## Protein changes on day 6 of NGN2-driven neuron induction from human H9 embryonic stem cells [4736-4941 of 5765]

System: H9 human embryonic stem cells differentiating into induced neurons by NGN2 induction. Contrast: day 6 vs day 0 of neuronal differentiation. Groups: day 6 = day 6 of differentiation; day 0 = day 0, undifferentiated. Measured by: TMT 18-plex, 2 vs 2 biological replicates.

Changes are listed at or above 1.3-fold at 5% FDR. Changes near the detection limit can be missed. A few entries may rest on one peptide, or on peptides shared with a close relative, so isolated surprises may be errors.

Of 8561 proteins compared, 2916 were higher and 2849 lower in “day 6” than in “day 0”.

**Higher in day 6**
- ERGIC1 Endoplasmic reticulum-Golgi intermediate compartment protein 1	1.5x, q=9e-06
- SH3BGRL Adapter SH3BGRL	1.5x, q=1e-05
- RBM3 RNA-binding protein 3	1.5x, q=0.0006
- MED29 Mediator of RNA polymerase II transcription subunit 29	1.5x, q=0.0001
- TM7SF3 Transmembrane 7 superfamily member 3	1.5x, q=0.0004
- GOLGA3 Golgin subfamily A member 3	1.5x, q=1e-05
- USP11 Ubiquitin carboxyl-terminal hydrolase 11	1.5x, q=1e-05
- USP12 Ubiquitin carboxyl-terminal hydrolase 12	1.5x, q=0.0007
- UGGT1 UDP-glucose:glycoprotein glucosyltransferase 1	1.5x, q=1e-05
- LIN54 Protein lin-54 homolog	1.5x, q=0.001
- TBC1D10A TBC1 domain family member 10A	1.5x, q=0.0004
- TMEM120A Transmembrane protein 120A	1.5x, q=0.0007
- PCDHB10 Protocadherin beta-10	1.5x, q=0.0001
- CNTNAP3 Contactin-associated protein-like 3	1.5x, q=1e-05
- TEX264 Testis-expressed protein 264	1.5x, q=4e-05
- CEP152 Centrosomal protein of 152 kDa	1.5x, q=0.004
- DEPDC5 GATOR1 complex protein DEPDC5	1.5x, q=1e-05
- CTTNBP2NL CTTNBP2 N-terminal-like protein	1.5x, q=1e-05
- IDH3G Isocitrate dehydrogenase [NAD] subunit gamma, mitochondrial	1.5x, q=0.0002
- ZBTB21 Zinc finger and BTB domain-containing protein 21	1.5x, q=0.002
- MED25 Mediator of RNA polymerase II transcription subunit 25	1.5x, q=0.0007
- SHOC2 Leucine-rich repeat protein SHOC-2	1.5x, q=0.0004
- HNRNPLL Heterogeneous nuclear ribonucleoprotein L-like	1.5x, q=1e-05
- WFS1 Wolframin	1.5x, q=1e-05
- ANK2 Ankyrin-2	1.5x, q=1e-05
- FGD6 FYVE, RhoGEF and PH domain-containing protein 6	1.5x, q=2e-05
- CLIP2 CAP-Gly domain-containing linker protein 2	1.5x, q=1e-05
- ACSM3 Acyl-coenzyme A synthetase ACSM3, mitochondrial	1.5x, q=5e-05
- SLC35F6 Solute carrier family 35 member F6	1.5x, q=0.02
- TBL2 Transducin beta-like protein 2	1.5x, q=4e-05
- HSPA1B Heat shock 70 kDa protein 1B	1.5x, q=1e-05
- NKAP NF-kappa-B-activating protein	1.5x, q=0.006
- ATRN Attractin	1.5x, q=1e-05
- PANK4 4'-phosphopantetheine phosphatase	1.5x, q=4e-05
- SLC30A9 Proton-coupled zinc antiporter SLC30A9, mitochondrial	1.5x, q=3e-05
- PIGQ Phosphatidylinositol N-acetylglucosaminyltransferase subunit Q	1.5x, q=0.001
- LMLN Leishmanolysin-like peptidase	1.5x, q=0.0002
- SPHK2 Sphingosine kinase 2	1.5x, q=0.01
- PIGV GPI alpha-1,6-mannosyltransferase 2	1.5x, q=0.0003
- STARD3 StAR-related lipid transfer protein 3	1.5x, q=0.002
- NAB1 NGFI-A-binding protein 1	1.5x, q=0.0001
- ZBTB10 Zinc finger and BTB domain-containing protein 10	1.5x, q=2e-05
- UBQLN1 Ubiquilin-1	1.5x, q=1e-05
- TATDN2 3'-5' RNA nuclease TATDN2	1.5x, q=0.0009
- WDR41 WD repeat-containing protein 41	1.5x, q=2e-05
- SH3BP5L SH3 domain-binding protein 5-like	1.5x, q=7e-05
- GMEB1 Glucocorticoid modulatory element-binding protein 1	1.5x, q=2e-05
- NFKBIL1 NF-kappa-B inhibitor-like protein 1	1.5x, q=5e-05
- LUC7L2 Putative RNA-binding protein Luc7-like 2	1.5x, q=1e-05
- HSPA13 Heat shock 70 kDa protein 13	1.5x, q=2e-05
- HMG20A High mobility group protein 20A	1.5x, q=9e-05
- MECR Enoyl-[acyl-carrier-protein] reductase, mitochondrial	1.5x, q=0.003
- MACROH2A1 Core histone macro-H2A.1	1.5x, q=1e-05
- AGPAT2 1-acyl-sn-glycerol-3-phosphate acyltransferase beta	1.5x, q=0.0002
- GRAMD4 GRAM domain-containing protein 4	1.5x, q=3e-05
- WDR7 WD repeat-containing protein 7	1.5x, q=4e-05
- HPCAL1 Hippocalcin-like protein 1	1.5x, q=0.001
- NCKAP1 Nck-associated protein 1	1.5x, q=1e-05
- THTPA Thiamine-triphosphatase	1.5x, q=0.003
- RHOC Rho-related GTP-binding protein RhoC	1.5x, q=1e-05
- KLC2 Kinesin light chain 2	1.5x, q=1e-05
- USP6NL USP6 N-terminal-like protein	1.5x, q=5e-05
- OLA1 Obg-like ATPase 1	1.5x, q=1e-05
- EIPR1 EARP and GARP complex-interacting protein 1	1.5x, q=1e-05
- ADPRS ADP-ribosylhydrolase ARH3	1.5x, q=5e-05
- NSRP1 Nuclear speckle splicing regulatory protein 1	1.5x, q=1e-05
- ME1 NADP-dependent malic enzyme	1.5x, q=0.0001
- PIGK GPI-anchor transamidase	1.5x, q=3e-05
- NDUFV2 NADH dehydrogenase [ubiquinone] flavoprotein 2, mitochondrial	1.5x, q=9e-05
- FBH1 F-box DNA helicase 1	1.5x, q=0.0008
- STK3 Serine/threonine-protein kinase 3	1.5x, q=1e-05
- DTD2 D-aminoacyl-tRNA deacylase 2	1.5x, q=3e-05
- KYAT3 Kynurenine--oxoglutarate transaminase 3	1.5x, q=1e-05
- PRR14 Proline-rich protein 14	1.5x, q=0.03
- RCOR2 REST corepressor 2	1.5x, q=0.0001
- GLOD4 Glyoxalase domain-containing protein 4	1.5x, q=6e-05
- SOD2 Superoxide dismutase [Mn], mitochondrial	1.5x, q=2e-05
- WASHC2A WASH complex subunit 2A	1.5x, q=1e-05
- IRGQ Immunity-related GTPase family Q protein	1.5x, q=1e-05
- BLOC1S4 Biogenesis of lysosome-related organelles complex 1 subunit 4	1.5x, q=0.0001
- MAN1A2 Mannosyl-oligosaccharide 1,2-alpha-mannosidase IB	1.5x, q=0.003
- PDCD5 Programmed cell death protein 5	1.5x, q=5e-05
- MOB2 MOB kinase activator 2	1.5x, q=4e-05
- PGLS 6-phosphogluconolactonase	1.5x, q=0.0003
- PLEKHA8 Pleckstrin homology domain-containing family A member 8	1.5x, q=4e-05
- LRCH3 DISP complex protein LRCH3	1.5x, q=1e-05
- GYPC Glycophorin-C	1.5x, q=0.0009
- RIMOC1 RAB7A-interacting MON1-CCZ1 complex subunit 1	1.5x, q=0.0003
- NDUFAF4 NADH dehydrogenase [ubiquinone] 1 alpha subcomplex assembly factor 4	1.5x, q=1e-05
- VAMP4 Vesicle-associated membrane protein 4	1.5x, q=0.0002
- MAPK9 Mitogen-activated protein kinase 9	1.5x, q=1e-05
- UNK RING finger protein unkempt homolog	1.4x, q=0.002
- SH3KBP1 SH3 domain-containing kinase-binding protein 1	1.4x, q=0.0001
- IFT70A Intraflagellar transport protein 70A	1.4x, q=1e-05
- OTULIN Ubiquitin thioesterase otulin	1.4x, q=1e-05
- RPA2 Replication protein A 32 kDa subunit	1.4x, q=1e-05
- FXN Frataxin, mitochondrial	1.4x, q=4e-05
- MT-ATP8 ATP synthase F(0) complex subunit 8	1.4x, q=6e-05
- HIVEP1 Zinc finger protein 40	1.4x, q=0.002
- KLHL22 Kelch-like protein 22	1.4x, q=9e-05
- PFDN2 Prefoldin subunit 2	1.4x, q=1e-05
- TECPR2 Tectonin beta-propeller repeat-containing protein 2	1.4x, q=7e-05
- LSM4 U6 snRNA-associated Sm-like protein LSm4	1.4x, q=0.0001

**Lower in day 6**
- FBXO28 F-box only protein 28	1.4x, q=0.0004
- MRPS27 Small ribosomal subunit protein mS27	1.4x, q=1e-05
- N4BP2L1 NEDD4-binding protein 2-like 1	1.4x, q=0.03
- TRAPPC11 Trafficking protein particle complex subunit 11	1.4x, q=2e-05
- SETX Probable helicase senataxin	1.4x, q=2e-05
- PRIM1 DNA primase small subunit	1.4x, q=2e-05
- HMOX2 Heme oxygenase 2	1.4x, q=2e-05
- MRPS6 Small ribosomal subunit protein bS6m	1.4x, q=0.0002
- RBFA Putative ribosome-binding factor A, mitochondrial	1.4x, q=0.0003
- SORBS3 Vinexin	1.4x, q=5e-05
- ZMYM2 Zinc finger MYM-type protein 2	1.4x, q=2e-05
- NCOR2 Nuclear receptor corepressor 2	1.4x, q=2e-05
- DHX57 Putative ATP-dependent RNA helicase DHX57	1.4x, q=2e-05
- ANAPC10 Anaphase-promoting complex subunit 10	1.4x, q=0.0001
- SYNJ2BP-COX16 SYNJ2BP-COX16 readthrough, Cytochrome c oxidase assembly protein COX16 homolog, mitochondrial	1.4x, q=4e-05
- MPHOSPH6 M-phase phosphoprotein 6	1.4x, q=2e-05
- ZNF48 Zinc finger protein 48	1.4x, q=0.0005
- EPRS1 Bifunctional glutamate/proline--tRNA ligase	1.4x, q=4e-05
- UST Uronyl 2-sulfotransferase	1.4x, q=2e-05
- ACBD3 Golgi resident protein GCP60	1.4x, q=8e-05
- TOP1 DNA topoisomerase 1	1.4x, q=5e-05
- TARBP2 RISC-loading complex subunit TARBP2	1.4x, q=2e-05
- RNF216 E3 ubiquitin-protein ligase RNF216	1.4x, q=6e-05
- TBC1D22B TBC1 domain family member 22B	1.4x, q=2e-05
- FAN1 Fanconi-associated nuclease 1	1.4x, q=0.0002
- RBM14 RNA-binding protein 14	1.4x, q=2e-05
- STUB1 E3 ubiquitin-protein ligase CHIP	1.4x, q=2e-05
- PRC1 Protein regulator of cytokinesis 1	1.4x, q=3e-05
- ZGPAT Zinc finger CCCH-type with G patch domain-containing protein	1.4x, q=0.003
- MRPS34 Small ribosomal subunit protein mS34	1.4x, q=0.0003
- MMGT1 ER membrane protein complex subunit 5	1.4x, q=0.001
- ACO1 Cytoplasmic aconitate hydratase	1.4x, q=3e-05
- CLP1 Polyribonucleotide 5'-hydroxyl-kinase Clp1	1.4x, q=2e-05
- SECISBP2 Selenocysteine insertion sequence-binding protein 2	1.4x, q=2e-05
- NINL Ninein-like protein	1.4x, q=0.002
- MCM6 DNA replication licensing factor MCM6	1.4x, q=2e-05
- AHCYL2 Adenosylhomocysteinase 3	1.4x, q=5e-05
- PCBP1 Poly(rC)-binding protein 1	1.4x, q=2e-05
- EDC4 Enhancer of mRNA-decapping protein 4	1.4x, q=2e-05
- TPGS2 Tubulin polyglutamylase complex subunit 2	1.4x, q=0.002
- AGPAT5 1-acyl-sn-glycerol-3-phosphate acyltransferase epsilon	1.4x, q=0.004
- RAD1 Cell cycle checkpoint protein RAD1	1.4x, q=0.0001
- COQ3 Ubiquinone biosynthesis O-methyltransferase, mitochondrial	1.4x, q=6e-05
- LDHB L-lactate dehydrogenase B chain	1.4x, q=2e-05
- GOLGA2 Golgin subfamily A member 2	1.4x, q=4e-05
- CPAP Centrosomal P4.1-associated protein	1.4x, q=0.0003
- SORD Sorbitol dehydrogenase	1.4x, q=2e-05
- KNTC1 Kinetochore-associated protein 1	1.4x, q=2e-05
- HIP1R Huntingtin-interacting protein 1-related protein	1.4x, q=2e-05
- PNPLA6 Patatin-like phospholipase domain-containing protein 6	1.4x, q=5e-05
- KPNA3 Importin subunit alpha-4	1.4x, q=3e-05
- KPNA6 Importin subunit alpha-7	1.4x, q=0.0001
- MLH1 DNA mismatch repair protein Mlh1	1.4x, q=2e-05
- DCTPP1 dCTP pyrophosphatase 1	1.4x, q=0.0002
- BRD7 Bromodomain-containing protein 7	1.4x, q=0.0002
- IFRD1 Interferon-related developmental regulator 1	1.4x, q=0.003
- ACOT7 Cytosolic acyl coenzyme A thioester hydrolase	1.4x, q=5e-05
- ZNF8 Zinc finger protein 8	1.4x, q=2e-05
- CWC22 Pre-mRNA-splicing factor CWC22 homolog	1.4x, q=5e-05
- CCDC186 Coiled-coil domain-containing protein 186	1.4x, q=8e-05
- NUP62 Nuclear pore glycoprotein p62	1.4x, q=4e-05
- LYSMD2 LysM and putative peptidoglycan-binding domain-containing protein 2	1.4x, q=0.0002
- FAT1 Protocadherin Fat 1	1.4x, q=2e-05
- EPHB1 Ephrin type-B receptor 1	1.4x, q=0.002
- TMEM115 Transmembrane protein 115	1.4x, q=0.0003
- FXR1 RNA-binding protein FXR1	1.4x, q=2e-05
- FBLL1 RNA 2'-O-methyltransferase FBLL1	1.4x, q=5e-05
- VRK3 Serine/threonine-protein kinase VRK3	1.4x, q=8e-05
- KNL1 Outer kinetochore KNL1 complex subunit KNL1	1.4x, q=2e-05
- WDR6 tRNA (34-2'-O)-methyltransferase regulator WDR6	1.4x, q=2e-05
- TIMM23 Mitochondrial import inner membrane translocase subunit Tim23	1.4x, q=2e-05
- ANO10 Anoctamin-10	1.4x, q=2e-05
- CEP83 Centrosomal protein of 83 kDa	1.4x, q=0.001
- MTMR10 Myotubularin-related protein 10	1.4x, q=5e-05
- PRKCA Protein kinase C alpha type	1.4x, q=0.0006
- MZT2A Mitotic-spindle organizing protein 2A	1.4x, q=0.0001
- CPNE2 Copine-2	1.4x, q=2e-05
- RNF34 E3 ubiquitin-protein ligase RNF34	1.4x, q=0.006
- SYT2 Synaptotagmin-2	1.4x, q=0.0003
- RPS16 Small ribosomal subunit protein uS9	1.4x, q=2e-05
- NR1H2 Oxysterols receptor LXR-beta	1.4x, q=0.01
- PCGF2 Polycomb group RING finger protein 2	1.4x, q=2e-05
- TJAP1 Tight junction-associated protein 1	1.4x, q=5e-05
- GPANK1 G patch domain and ankyrin repeat-containing protein 1	1.4x, q=0.003
- GAN Gigaxonin	1.4x, q=2e-05
- CABIN1 Calcineurin-binding protein cabin-1	1.4x, q=0.0001
- MRPS5 Small ribosomal subunit protein uS5m	1.4x, q=8e-05
- CLINT1 Clathrin interactor 1	1.4x, q=2e-05
- TBCA Tubulin-specific chaperone A	1.4x, q=3e-05
- ZUP1 Zinc finger-containing ubiquitin peptidase 1	1.4x, q=0.0002
- TRIM27 Zinc finger protein RFP	1.4x, q=0.0002
- C1orf198 Uncharacterized protein C1orf198	1.4x, q=9e-05
- APIP Methylthioribulose-1-phosphate dehydratase	1.4x, q=2e-05
- ZNF638 Zinc finger protein 638	1.4x, q=2e-05
- IGBP1 Immunoglobulin-binding protein 1	1.4x, q=2e-05
- RUNDC1 RUN domain-containing protein 1	1.4x, q=8e-05
- HAUS1 HAUS augmin-like complex subunit 1	1.4x, q=6e-05
- PHAX Phosphorylated adapter RNA export protein	1.4x, q=4e-05
- RASIP1 Ras-interacting protein 1	1.4x, q=0.0005
- AXIN1 Axin-1	1.4x, q=0.0004
- BRD1 Bromodomain-containing protein 1	1.4x, q=0.0001
- MRPS18B Small ribosomal subunit protein mS40	1.4x, q=8e-05
- GTPBP10 GTP-binding protein 10	1.4x, q=2e-05